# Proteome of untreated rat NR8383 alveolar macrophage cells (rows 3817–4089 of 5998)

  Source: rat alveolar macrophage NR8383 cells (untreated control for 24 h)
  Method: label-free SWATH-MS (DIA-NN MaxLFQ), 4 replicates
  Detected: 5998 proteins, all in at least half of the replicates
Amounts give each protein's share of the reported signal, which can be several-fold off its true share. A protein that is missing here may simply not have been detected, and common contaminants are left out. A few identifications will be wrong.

| gene | protein name | abundance (ppm) |
| --- | --- | --- |
| Bnip2 | BCL2 interacting protein 2 | 25 |
| Nfyc | Nuclear transcription factor Y subunit gamma | 25 |
| Mtmr2 | Phosphatidylinositol-3,5-bisphosphate 3-phosphatase | 25 |
| Stx2 | Syntaxin-2 | 25 |
| Srsf12 | Serine and arginine rich splicing factor 12 | 25 |
| Ankmy2 | Ankyrin repeat and MYND domain containing 2 | 25 |
| Vrk3 | VRK serine/threonine kinase 3 | 25 |
| Rars2 | arginine--tRNA ligase | 24 |
| Zc3h4 | Zinc finger CCCH-type containing 4 | 24 |
| Ncaph | Condensin complex subunit 2 | 24 |
| Fndc3a | Fibronectin type III domain containing 3a | 24 |
| Wls | Protein wntless homolog | 24 |
| Vnn3 | Vanin 3 | 24 |
| Ddx24 | ATP-dependent RNA helicase | 24 |
| Atxn1 | Ataxin-1 | 24 |
| Casp4 | Caspase 4 | 24 |
| Smyd5 | Histone-lysine N-trimethyltransferase SMYD5 | 24 |
| Lpgat1 | Lysophosphatidylglycerol acyltransferase 1 | 24 |
| Pop4 | Ribonuclease P protein subunit p29 | 24 |
| Atg16l1 | Autophagy related 16-like 1 | 24 |
| Rmdn3 | Regulator of microtubule dynamics protein 3 | 24 |
| Polr2h | DNA-directed RNA polymerases I, II, and III subunit RPABC3 | 24 |
| Mcur1 | Mitochondrial calcium uniporter regulator 1 | 24 |
| Uck2 | Uridine-cytidine kinase 2 | 24 |
| Heatr1 | HEAT repeat-containing protein 1 | 24 |
| Cyb5b | Cytochrome b5 type B | 24 |
| Nbas | NBAS subunit of NRZ tethering complex | 24 |
| Ttc7a | Tetratricopeptide repeat domain 7A | 24 |
| Abhd5 | 1-acylglycerol-3-phosphate O-acyltransferase ABHD5 | 24 |
| Pofut1 | GDP-fucose protein O-fucosyltransferase 1 | 24 |
| Crnkl1 | Crooked neck-like protein 1 | 24 |
| Utp4 | Cirrhosis, autosomal recessive 1A (Human) | 24 |
| Dtd2 | D-aminoacyl-tRNA deacylase | 24 |
| Tab1 | TGF-beta activated kinase 1/MAP3K7 binding protein 1 | 24 |
| Cdk1 | Cyclin-dependent kinase 1 | 24 |
| Heatr5b | HEAT repeat containing 5B | 24 |
| Ndor1 | NADPH-dependent diflavin oxidoreductase 1 | 24 |
| Nudt19 | Acyl-coenzyme A diphosphatase NUDT19 | 24 |
| Tmem41b | Transmembrane protein 41B | 24 |
| Slc25a46 | Mitochondrial outer membrane protein SLC25A46 | 24 |
| Egr2 | E3 SUMO-protein ligase EGR2 | 24 |
| Coq7 | NADPH-dependent 3-demethoxyubiquinone 3-hydroxylase, mitochondrial | 24 |
| Tlr13 | Toll-like receptor 13 | 24 |
| Nars2 | asparagine--tRNA ligase | 24 |
| Eya3 | Eyes absent homolog | 24 |
| Zmiz1 | Zinc finger, MIZ-type containing 1 | 24 |
| Vipas39 | Spermatogenesis-defective protein 39 homolog | 24 |
| Tor1a | Torsin-1A | 24 |
| Ntmt1 | N-terminal Xaa-Pro-Lys N-methyltransferase 1 | 24 |
| Phf3 | PHD finger protein 3 | 24 |
| Yipf5 | Protein YIPF5 | 24 |
| Exosc3 | Ribosomal RNA-processing protein 40 | 24 |
| Rasal3 | RAS protein activator like 3 | 24 |
| Casp8 | Caspase-8 | 24 |
| Nelfcd | Negative elongation factor complex member C/D | 24 |
| RGD1307182 | Similar to RIKEN cDNA B430306N03 gene | 24 |
| Fsd1l | Fibronectin type III and SPRY domain containing 1-like | 24 |
| Rgs14 | Regulator of G-protein signaling 14 | 24 |
| Tex10 | Testis expressed 10 | 24 |
| Safb2 | Scaffold attachment factor B2 | 24 |
| Dicer1 | Endoribonuclease Dicer | 24 |
| Tgfbr2 | TGF-beta receptor type-2 | 24 |
| Coq3 | Ubiquinone biosynthesis O-methyltransferase, mitochondrial | 24 |
| Pno1 | RNA-binding protein PNO1 | 24 |
| Utp18 | UTP18 small subunit processome component | 24 |
| Nol10 | Nucleolar protein 10 | 24 |
| Ptpmt1 | Phosphatidylglycerophosphatase and protein-tyrosine phosphatase 1 | 24 |
| Letmd1 | LETM1 domain containing 1 | 24 |
| Cmtr1 | Cap-specific mRNA (nucleoside-2'-O-)-methyltransferase 1 | 24 |
| Nop9 | NOP9 nucleolar protein | 24 |
| Eri1 | 3'-5' exoribonuclease 1 | 24 |
| Dimt1 | rRNA adenine N(6)-methyltransferase | 24 |
| Dr1 | Protein Dr1 | 24 |
| Trappc9 | Trafficking protein particle complex subunit 9 | 24 |
| Galnt2 | Polypeptide N-acetylgalactosaminyltransferase | 24 |
| Ppil2 | RING-type E3 ubiquitin transferase | 24 |
| Pigw | Glucosaminyl-phosphatidylinositol-acyltransferase PIGW | 24 |
| Atad2b | ATPase family, AAA domain containing 2B | 24 |
| Lrrc8a | Volume-regulated anion channel subunit LRRC8A | 24 |
| Des | Desmin | 24 |
| Arrb2 | Beta-arrestin-2 | 24 |
| Sdc4 | Syndecan-4 | 24 |
| Coil | Coilin | 24 |
| Tcp11l2 | T-complex protein 11-like protein 2 | 24 |
| Yif1b | Protein YIF1B | 24 |
| Ccl9 | Ccl9-like protein | 24 |
| Rbbp5 | RB binding protein 5, histone lysine methyltransferase complex subunit | 24 |
| Trim36 | Tripartite motif-containing 36 | 24 |
| Aph1b | Gamma-secretase subunit APH-1 | 24 |
| Sla | Src-like-adapter | 23 |
| Slc67a1 | Solute carrier family 22 member 18 | 23 |
| Ccdc97 | Coiled-coil domain containing 97 | 23 |
| Mov10 | RNA helicase | 23 |
| Plin4 | Perilipin 4 | 23 |
| Aftph | Aftiphilin | 23 |
| Mlst8 | Target of rapamycin complex subunit LST8 | 23 |
| Ldlr | Low-density lipoprotein receptor | 23 |
| Scyl2 | SCY1 like pseudokinase 2 | 23 |
| Zfp800 | Zinc finger protein 800 | 23 |
| Pold1 | DNA polymerase delta catalytic subunit | 23 |
| Pold2 | DNA polymerase delta subunit 2 | 23 |
| Stxbp5 | Syntaxin-binding protein 5 | 23 |
| Ptar1 | Protein prenyltransferase alpha subunit repeat containing 1 | 23 |
| Fgd5 | FYVE, RhoGEF and PH domain containing 5 | 23 |
| Lcn2 | Neutrophil gelatinase-associated lipocalin | 23 |
| Zfyve1 | Zinc finger FYVE-type containing 1 | 23 |
| Ap5z1 | Adaptor related protein complex 5 subunit zeta 1 | 23 |
| Xpo4 | Exportin 4 | 23 |
| Wdr3 | WD repeat domain 3 | 23 |
| Nkiras2 | NFKB inhibitor interacting Ras-like 2 | 23 |
| Taco1 | Translational activator of cytochrome c oxidase 1 | 23 |
| Tmem168 | Transmembrane protein 168 | 23 |
| Usp3 | Ubiquitin carboxyl-terminal hydrolase | 23 |
| Tmf1 | TATA element modulatory factor 1 | 23 |
| Polr1d | DNA-directed RNA polymerases I and III subunit RPAC2 | 23 |
| Tarbp1 | TAR (HIV-1) RNA binding protein 1 | 23 |
| Clasp1 | Cytoplasmic linker associated protein 1 | 23 |
| Fbxl20 | F-box/LRR-repeat protein 20 | 23 |
| Fhod1 | Formin homology 2 domain containing 1 | 23 |
| Gch1 | GTP cyclohydrolase 1 | 23 |
| Usp8 | ubiquitinyl hydrolase 1 | 23 |
| Smyd3 | SET and MYND domain containing 3 | 23 |
| Micu1 | Calcium uptake protein 1, mitochondrial | 23 |
| Nat2 | Arylamine N-acetyltransferase 2 | 23 |
| Sbno1 | Protein strawberry notch homolog 1 | 23 |
| Folr1 | Folate receptor alpha | 23 |
| Add1 | Alpha-adducin | 23 |
| Gnl1 | Guanine nucleotide-binding protein-like 1 | 23 |
| Pex3 | Peroxisomal biogenesis factor 3 | 23 |
| Dido1 | Death inducer-obliterator 1 | 23 |
| Mtpap | Mitochondrial poly(A) polymerase | 23 |
| Pctp | Phosphatidylcholine transfer protein | 23 |
| Ino80 | Chromatin-remodeling ATPase INO80 | 23 |
| Nanp | N-acylneuraminate-9-phosphatase | 23 |
| Ap4e1 | AP-4 complex subunit epsilon | 23 |
| Mphosph10 | U3 small nucleolar ribonucleoprotein protein MPP10 | 23 |
| Cfdp1 | Craniofacial development protein 1 | 23 |
| Ddx59 | Probable ATP-dependent RNA helicase DDX59 | 23 |
| Ten1 | TEN1 subunit of CST complex | 23 |
| Evi5l | Ecotropic viral integration site 5-like | 23 |
| Wdr33 | Uncharacterized protein | 23 |
| Pola2 | DNA polymerase alpha subunit B | 23 |
| Cnot7 | poly(A)-specific ribonuclease | 23 |
| Rab4a | Ras-related protein Rab-4A | 23 |
| Tpcn2 | Two pore segment channel 2 | 23 |
| Mettl1 | tRNA (guanine-N(7)-)-methyltransferase | 23 |
| Stk38l | Serine/threonine kinase 38 like | 22 |
| Ddhd2 | DDHD domain containing 2 | 22 |
| Kti12 | Protein KTI12 homolog | 22 |
| Rab7b | Rab7b, member RAS oncogene family | 22 |
| Ccl6 | C-C motif chemokine 6 | 22 |
| Inpp5f | Inositol polyphosphate-5-phosphatase F | 22 |
| Ireb2 | Iron-responsive element-binding protein 2 | 22 |
| Tyk2 | Tyrosine-protein kinase | 22 |
| Peak1 | Pseudopodium-enriched atypical kinase 1 | 22 |
| Akr1c13 | Aldo-keto reductase family 1, member C13 | 22 |
| Spryd3 | SPRY domain containing 3 | 22 |
| Tlr7 | Toll-like receptor 7 | 22 |
| Slc8a1 | Sodium/calcium exchanger 1 | 22 |
| Sfswap | Splicing factor, suppressor of white-apricot homolog | 22 |
| Ranbp9 | RAN binding protein 9 | 22 |
| Clptm1l | CLPTM1-like | 22 |
| Cbx1 | Chromobox 1 | 22 |
| Dennd5b | DENN domain containing 5B | 22 |
| Fam185a | Family with sequence similarity 185, member A | 22 |
| Dnajc25 | DnaJ homolog subfamily C member 25 | 22 |
| Arhgap12 | Rho GTPase activating protein 12 | 22 |
| Emg1 | EMG1 N1-specific pseudouridine methyltransferase | 22 |
| Ndc1 | Nucleoporin NDC1 | 22 |
| Slmap | Sarcolemmal membrane-associated protein | 22 |
| Ncbp3 | Nuclear cap-binding protein subunit 3 | 22 |
| Dnttip1 | Deoxynucleotidyltransferase terminal-interacting protein 1 | 22 |
| Lars2 | leucine--tRNA ligase | 22 |
| Homer1 | Homer protein homolog 1 | 22 |
| Polr1b | DNA-directed RNA polymerase I subunit RPA2 | 22 |
| Slc9a7 | Sodium/hydrogen exchanger | 22 |
| Arhgef11 | Rho guanine nucleotide exchange factor 11 | 22 |
| Pik3cg | phosphatidylinositol-4,5-bisphosphate 3-kinase | 22 |
| Dennd4a | DENN domain containing 4A | 22 |
| Rrm2b | Ribonucleotide reductase regulatory TP53 inducible subunit M2B | 22 |
| Dip2a | Disco-interacting protein 2 homolog A | 22 |
| Rap2a | Ras-related protein Rap-2 | 22 |
| Ints8 | Integrator complex subunit 8 | 22 |
| Gmeb1 | Glucocorticoid modulatory element-binding protein 1 | 22 |
| Kat8 | Histone acetyltransferase KAT8 | 22 |
| Ythdf2 | YTH domain-containing family protein | 22 |
| Atpaf1 | ATP synthase mitochondrial F1 complex assembly factor 1 | 22 |
| Selenoo | Selenoprotein O | 22 |
| Trmt61a | tRNA (adenine(58)-N(1))-methyltransferase catalytic subunit TRMT61A | 22 |
| Igbp1 | Immunoglobulin-binding protein 1 | 22 |
| Leng9 | Leukocyte receptor cluster member 9 | 22 |
| Sbf1 | SET binding factor 1 | 22 |
| Jun | Transcription factor Jun | 22 |
| Aars2 | Alanine--tRNA ligase, mitochondrial | 22 |
| Stau1 | Staufen double-stranded RNA binding protein 1 | 22 |
| Dph2 | 2-(3-amino-3-carboxypropyl)histidine synthase subunit 2 | 22 |
| Xrcc4 | X-ray repair cross complementing 4 | 22 |
| Ccdc88a | Coiled coil domain containing 88A | 22 |
| Rbsn | Rabenosyn, RAB effector | 22 |
| Rnf2 | E3 ubiquitin-protein ligase RING2 | 22 |
| Nab2 | Ngfi-A binding protein 2 | 22 |
| Wdr70 | WD repeat-containing protein 70 | 22 |
| Rmc1 | Regulator of MON1-CCZ1 | 22 |
| Morc3 | MORC family CW-type zinc finger 3 | 22 |
| Tbc1d5 | TBC1 domain family, member 5 | 22 |
| Dennd1b | DENN domain containing 1B | 22 |
| Palm | Paralemmin-1 | 22 |
| Slirp | SRA stem-loop interacting RNA binding protein | 22 |
| Spout1 | SPOUT domain containing methyltransferase 1 | 22 |
| Ralbp1 | RalA-binding protein 1 | 22 |
| Arglu1 | Arginine and glutamate-rich protein 1 | 22 |
| Prag1 | Inactive tyrosine-protein kinase PRAG1 | 22 |
| Cnot10 | CCR4-NOT transcription complex subunit 10 | 22 |
| Klhdc4 | Kelch domain containing 4 | 22 |
| Mapk9 | Mitogen-activated protein kinase 9 | 22 |
| Rrp7a | Ribosomal RNA processing 7 homolog A | 22 |
| Ndel1 | Nuclear distribution protein nudE-like 1 | 22 |
| C5h1orf50 | Similar to chromosome 1 open reading frame 50 | 22 |
| Lmbrd1 | Lysosomal cobalamin transport escort protein LMBD1 | 22 |
| Pak1ip1 | PAK1 interacting protein 1 | 22 |
| Pcf11 | PCF11 cleavage and polyadenylation factor subunit | 22 |
| Fbxo30 | F-box only protein 30 | 22 |
| Mt-nd4 | NADH-ubiquinone oxidoreductase chain 4 | 22 |
| Tmem209 | Transmembrane protein 209 | 22 |
| Mtm1 | Myotubularin | 22 |
| Ipo8 | Importin 8 | 22 |
| Acyp1 | Acylphosphatase | 22 |
| Phax | Phosphorylated adapter RNA export protein | 22 |
| Ggps1 | Geranylgeranyl pyrophosphate synthase | 22 |
| Smg8 | Nonsense-mediated mRNA decay factor SMG8 | 21 |
| Oxa1l | OXA1L, mitochondrial inner membrane protein | 21 |
| Ptdss1 | Phosphatidylserine synthase 1 | 21 |
| Nacc1 | Nucleus accumbens-associated protein 1 | 21 |
| Sfxn2 | Sidoreflexin | 21 |
| Trabd | TraB domain containing | 21 |
| Ghdc | GH3 domain containing | 21 |
| Adar | Double-stranded RNA-specific adenosine deaminase | 21 |
| Rfc2 | Replication factor C subunit 2 | 21 |
| Tnrc6b | Trinucleotide repeat containing adaptor 6B | 21 |
| Xpr1 | Solute carrier family 53 member 1 | 21 |
| Rcl1 | Uncharacterized protein | 21 |
| Lclat1 | Lysocardiolipin acyltransferase 1 | 21 |
| Nlrc4 | NLR family CARD domain-containing protein 4 | 21 |
| Lsg1 | Large subunit GTPase 1 homolog | 21 |
| Lztfl1 | Leucine zipper transcription factor-like protein 1 | 21 |
| Tcf25 | Ribosome quality control complex subunit TCF25 | 21 |
| Pus10 | tRNA pseudouridine(55) synthase | 21 |
| Nop14 | NOP14 nucleolar protein | 21 |
| Tatdn1 | TatD DNase domain containing 1 | 21 |
| Crebbp | Histone lysine acetyltransferase CREBBP | 21 |
| Gorasp1 | Golgi reassembly-stacking protein 1 | 21 |
| Exosc4 | Exosome component 4 | 21 |
| Zc3hc1 | Zc3hc1 protein | 21 |
| Ube2b | Ubiquitin-conjugating enzyme E2 B | 21 |
| Eif2d | Eukaryotic translation initiation factor 2D | 21 |
| Tmem230 | Transmembrane protein 230 | 21 |
| Rbm34 | RNA-binding protein 34 | 21 |
| Mtfr1l | Mitochondrial fission regulator 1-like | 21 |
| Il17ra | Interleukin 17 receptor A | 21 |
| Mgat1 | Alpha-1,3-mannosyl-glycoprotein 2-beta-N-acetylglucosaminyltransferase | 21 |
| Agap1 | ArfGAP with GTPase domain, ankyrin repeat and PH domain 1 | 21 |
| Dcaf13 | DDB1 and CUL4 associated factor 13 | 21 |
| Nol11 | Nucleolar protein 11 | 21 |
| Nelfe | Negative elongation factor E | 21 |
| Golga1 | Golgin A1 | 21 |
| Wdr41 | WD repeat domain 41 | 21 |
| Phrf1 | PHD and RING finger domain-containing protein 1 | 21 |
| Timm22 | Mitochondrial import inner membrane translocase subunit Tim22 | 21 |
| Pwp2 | PWP2, small subunit processome component | 21 |
| Hebp2 | Heme binding protein 2 | 21 |
| Hdac3 | Histone deacetylase 3 | 21 |
| Gtf3c5 | General transcription factor IIIC subunit 5 | 21 |
| Ankle2 | Ankyrin repeat and LEM domain-containing protein 2 | 21 |